**SAT2 (Spermidine/spermine N1-acetyltransferase family member 2), Equus caballus**

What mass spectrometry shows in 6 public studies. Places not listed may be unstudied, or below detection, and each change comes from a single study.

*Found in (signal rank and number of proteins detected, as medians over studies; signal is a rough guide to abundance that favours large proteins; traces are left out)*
- endometrium; #1100 of 2000 (1 study)
- right atrium; #1500 of 3900 (2 studies, 870 to 2100)
- myofibroblasts; #1700 of 3200 (1 study)
- left ventricle; #1800 of 3600 (2 studies, 1100 to 2400)
- left atrium; #1700 of 3100 (3 studies, 930 to 2100)
- right ventricle; #2200 of 4600 (1 study)
- superficial digital flexor tendon; #2500 of 4600 (1 study)
- deep digital flexor tendon; #2700 of 3900 (1 study)